# MPEG1 Macrophage-expressed gene 1 protein, Homo sapiens

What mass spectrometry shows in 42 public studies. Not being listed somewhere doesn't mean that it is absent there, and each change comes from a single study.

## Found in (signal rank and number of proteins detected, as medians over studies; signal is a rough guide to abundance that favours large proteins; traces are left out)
- circulating osteoprogenitor cells | no. 450 of 2900 (1 study)
- NB4 cells | no. 950 of 3800 (1 study)
- peripheral blood mononuclear cells | no. 2200 of 6100 (4 studies, 1500 to 4000)
- monocytes | no. 1600 of 2800 (3 studies, 1200 to 2400)
- peripheral blood leukemia cells | no. 2300 of 5600 (3 studies, 1600 to 2300)
- monocytes (Homo sapiens with Zika virus) | no. 1600 of 2800 (1 study)
- monocyte-derived macrophages | no. 2300 of 5000 (4 studies, 780 to 3300)
- pleura | no. 2400 of 5500 (1 study)
- AML blasts | no. 2400 of 5000 (1 study)
- peripheral blood AML blasts | no. 2600 of 5500 (1 study)
- iPSC-derived macrophages | no. 3000 of 7200 (2 studies, 2300 to 3700)
- intermediate monocytes | no. 2300 of 4100 (1 study)
- blood neutrophils | no. 2300 of 4100 (2 studies, 1500 to 3100)
- bronchoalveolar lavage fluid | no. 2600 of 4600 (1 study)
- thoracic aorta | no. 3100 of 6800 (1 study)
- neutrophils | no. 2700 of 5000 (1 study)
- pelvis | no. 3300 of 5400 (1 study)
- iPSC-derived microglia | no. 4200 of 6700 (2 studies, 3700 to 4800)
- AML cells | no. 4200 of 6000 (1 study)
- MV4-11 cells | no. 4900 of 8100 (2 studies, 4600 to 5100)
- transplanted colon organoids | no. 4500 of 6700 (1 study)
- Merkel cell carcinoma xenograft tumor (Homo sapiens with Mus musculus) | no. 6500 of 11000 (1 study)
- colorectal tumor | no. 6400 of 10000 (1 study)

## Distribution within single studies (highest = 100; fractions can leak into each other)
- Kupffer cells 100, liver sinusoidal endothelial cells 2
- KOPN-8 cells 100, COG-LL-402h cells 92, Kasumi-10 cells 40, MHH-CALL-2 cells 17, down to Kasumi-9 cells 2

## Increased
- doxycycline-induced EWSR1-FLI1 knockdown vs untreated — human A673 Ewing sarcoma cells with doxycycline-inducible EWSR1-FLI1 shRNA — 2-fold (n=3)
- EBV infection (2 days) vs uninfected — primary B cells isolated from human peripheral blood and cultured — 2.5-fold (n=3)
- doxycycline-induced EWSR1-FLI1 knockdown vs untreated — human EW-1 Ewing sarcoma cells with doxycycline-inducible EWSR1-FLI1 shRNA — 1.6-fold (n=3)
- doxycycline-induced EWSR1-FLI1 knockdown vs untreated — human EW-22 Ewing sarcoma cells with doxycycline-inducible EWSR1-FLI1 shRNA — 1.5-fold (n=3)
- 1000 nM PTN vs untreated — human iPSC-derived microglia-like cells — 1.9-fold (n=4)
- M2c (M-CSF, then IL-10) vs M1 (GM-CSF, then LPS and IFN-γ) — primary human monocyte-derived macrophages differentiated in vitro from blood CD14+ monocytes — quantified only in M2c (n=4)
- EZH2 inhibitor vs DMSO — human OCI-Ly18 diffuse large B cell lymphoma cells — 1.9-fold (n=4)
- DOT1L inhibitor plus EZH2 inhibitor vs DMSO — human OCI-Ly18 diffuse large B cell lymphoma cells — 2.1-fold (n=4)
- doxycycline-induced EWSR1-FLI1 knockdown vs untreated — human RD-ES Ewing sarcoma cells with doxycycline-inducible EWSR1-FLI1 shRNA — 1.7-fold (n=3)

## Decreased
- EBV infection (14 days) vs uninfected — primary B cells isolated from human peripheral blood and cultured — 1.4-fold (n=3)
- EBV infection (28 days) vs uninfected — primary B cells isolated from human peripheral blood and cultured — 2-fold (n=3)
- triple-negative breast tumor vs matched adjacent non-tumor tissue — surgically resected breast tissue from patients with triple-negative breast cancer — 1.8-fold (n=9)
- colon tumour vs non-tumour mucosa — extracellular vesicles isolated from the interstitium of human colon tissue — 2.7-fold (n=10)
- doxycycline-induced EWSR1-ERG knockdown vs untreated — human EW-3 Ewing sarcoma cells with doxycycline-inducible EWSR1-ERG shRNA — 1.6-fold (n=3)
- LPS (24 h) vs unstimulated — human iPSC-derived macrophages (KOLF2 line) differentiated in culture — 3-fold (n=3)
- M1 macrophages vs monocytes — monocyte-derived myeloid cells from healthy human blood donors vs monocytes from healthy human blood donors — quantified only in Monocytes (n=3)
- M1 polarization (LPS + IFN-gamma) vs M2 polarization (IL-4 + IL-13) — in vitro polarized macrophages derived from blood monocytes of healthy donors — 33-fold (n=3)
- metformin vs no metformin, both with IFN-gamma — human monocyte-derived macrophages — 2.1-fold (n=8)